## Saccharomyces cerevisiae RPP2A (Large ribosomal subunit protein P2A)

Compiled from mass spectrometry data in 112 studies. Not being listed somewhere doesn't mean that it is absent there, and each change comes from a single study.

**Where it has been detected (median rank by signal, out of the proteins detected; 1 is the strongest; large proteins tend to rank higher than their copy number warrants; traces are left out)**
colonies  no. 18 of 2500 (1 study)
cultured cells  no. 180 of 2800 (95 studies, middle half 81 to 380)
meiotic cells  no. 410 of 2600 (1 study)
yeast bread (Triticum aestivum with Saccharomyces cerevisiae)  no. 480 of 1400 (1 study)

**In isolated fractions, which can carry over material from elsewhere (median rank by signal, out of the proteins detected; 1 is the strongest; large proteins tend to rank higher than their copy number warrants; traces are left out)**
cultured cells, 12,000 g pellet  no. 39 of 3600 (1 study)
cultured cells, nucleus  no. 40 of 3300 (1 study)
cultured cells, 6,000 g pellet  no. 48 of 4000 (1 study)
cultured cells, 24,000 g pellet  no. 46 of 3400 (1 study)
cultured cells, 78,000 g pellet  no. 50 of 2800 (1 study)
cultured cells, 1,000 g pellet  no. 70 of 3900 (1 study)
cultured cells, cytosol  no. 73 of 2600 (1 study)
cultured cells, 3,000 g pellet  no. 110 of 3900 (1 study)
cultured cells, insoluble fraction  no. 140 of 3000 (2 studies, 120 to 150)
cultured cells, size-exclusion fraction 5 (high molecular weight)  no. 67 of 610 (1 study)
cultured cells, size-exclusion fraction 6 (high molecular weight)  no. 69 of 580 (1 study)
cultured cells, mitochondria  no. 160 of 3000 (3 studies, 140 to 460)
cultured cells, vacuoles  no. 130 of 2000 (2 studies, 79 to 190)
cultured cells, soluble fraction  no. 160 of 2700 (3 studies, 35 to 390)
cultured cells, polysome fraction F4  no. 91 of 810 (1 study)
cultured cells, polysome fraction F3  no. 94 of 840 (1 study)
cultured cells, heavy polysome fraction F5  no. 86 of 680 (1 study)
cultured cells, polysome fraction F2 (disomes)  no. 140 of 920 (1 study)
cultured cells, monosome fraction F1  no. 170 of 1000 (1 study)

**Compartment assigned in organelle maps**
ribosome  yeast cells

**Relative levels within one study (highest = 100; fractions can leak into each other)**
fractions of cultured cells: 100 kDa filter retentate 100, 50 kDa filter retentate 59, 30 kDa filter retentate 33
fractions of cultured cells: 78,000 g pellet 100, 24,000 g pellet 44, cytosol 32, 12,000 g pellet 30, down to 3,000 g pellet 19

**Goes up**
Zeocin vs untreated, in wild-type cells — chromatin fraction of alpha-factor G1-arrested Saccharomyces cerevisiae cells — 1.8-fold (n=3)
37 °C for 60 min vs 25 °C, wild type — Saccharomyces cerevisiae cells — 1.7-fold (n=3)
0.45 mM H2O2 (15 min) vs untreated, monosome fraction — sucrose gradient fractions of formaldehyde-crosslinked cytoplasmic extracts from Saccharomyces cerevisiae BY4741 cells — 7.5-fold (n=4)
10 mM 3-AT (15 min) vs untreated, monosome fraction — sucrose gradient fractions of formaldehyde-crosslinked cytoplasmic extracts from Saccharomyces cerevisiae BY4741 cells — 15-fold (n=4)
gid9 deletion vs wild type, both on glucose — Saccharomyces cerevisiae cells — 1.7-fold (n=4)
FAS2 promoter and 5' UTR swap vs wild type — baker's yeast cells — 1.7-fold (n=4)

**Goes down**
24 h vs start of fermentation — Saccharomyces cerevisiae yeast cells in beer fermentation — 2.9-fold (n=2)
tunicamycin (4 h) vs untreated — wild-type Saccharomyces cerevisiae cells grown in SCD medium — 1.9-fold (n=4)
tunicamycin (4 h) vs untreated, in rpn4 deletion cells — wild-type Saccharomyces cerevisiae cells grown in SCD medium — 1.5-fold (n=4)
42 °C for 60 min vs 25 °C, Hsf1-depleted Msn2/4-deleted cells — Saccharomyces cerevisiae cells — 1.9-fold (n=3)
Hsf1 depletion with Msn2/Msn4 deletion vs wild type, at 37 °C for 60 min — Saccharomyces cerevisiae cells — 1.7-fold (n=3)
41°C for 4 h vs 25°C, in wild-type — Saccharomyces cerevisiae BY4741 cells grown in YPD — 1.6-fold (n=3)
prior heat shock vs no heat shock, 1 h glucose starvation with antimycin A — haploid Saccharomyces cerevisiae cells grown in SCD medium — 3.6-fold (n=4)

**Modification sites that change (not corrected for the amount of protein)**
S49 phosphorylation (P05319): 8 days of starvation vs exponential growth, both untreated — Saccharomyces cerevisiae cells grown in SD medium — 2.1-fold higher (n=3)
S49 phosphorylation (P05319): starvation vs exponential growth — Saccharomyces cerevisiae BY4741 cells — 1.9-fold lower (n=2)